Title: Homo sapiens C5orf34 – Uncharacterized protein C5orf34

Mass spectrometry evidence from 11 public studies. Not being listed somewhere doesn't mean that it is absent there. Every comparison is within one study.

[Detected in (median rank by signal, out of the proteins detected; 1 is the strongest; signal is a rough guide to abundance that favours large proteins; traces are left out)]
- HCT116 cells; no. 5800 of 11000 (1 study)
- HEK293 Flp-In cells; no. 5600 of 8400 (1 study)
- T-REx-293 cells; no. 5900 of 8900 (1 study)
- lymphoma cell lines; no. 6100 of 9100 (1 study)

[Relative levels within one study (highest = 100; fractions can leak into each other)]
- HCC1937 cells 100, BT-549 cells 92, HCC1954 cells 81, SK-BR-3 cells 63, down to MCF7 cells 36

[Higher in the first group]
- human HEK293 Flp-In T-REx cells with tetracycline-induced KRAS-APEX2 fusion; KRAS G13D vs wild-type KRAS expression: 1.9× (n=3)
- human JMSU1 bladder cancer cells; erdafitinib-resistant vs parental: 1.9× (n=3)

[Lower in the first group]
- human NCI-H1944 lung adenocarcinoma cells; IFN-γ (24 h) vs no IFN-γ, both with PTP4A1 siRNA: 1.3× (n=3)
- human NCI-H1944 lung adenocarcinoma cells; IFN-γ (48 h) vs no IFN-γ, both with PTP4A1 siRNA: 1.5× (n=3)

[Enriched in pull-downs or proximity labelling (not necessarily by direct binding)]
- anti-FLAG pull-downs from human HEK293T cells; FLAG-USP19 pull-down vs FLAG-MXRA8 pull-down: 2.8× (n=4)
- streptavidin pull-downs of biotinylated proteins from human RKO cells expressing TurboID-TRIM52 vs streptavidin pull-downs of biotinylated proteins from human RKO cells expressing TurboID-EGFP; TurboID-TRIM52 pull-down vs TurboID-EGFP pull-down, both with epoxomicin: quantified only in TRIM52 epoxomicin (n=3)
- APEX2 proximity-labelling streptavidin pull-downs from human U2OS Flp-In T-REx cells expressing mitochondria-anchored FRB-FIS1; APEX2-ULK1 wild type vs APEX2 alone, both tethered to mitochondria: 4.2× (n=3)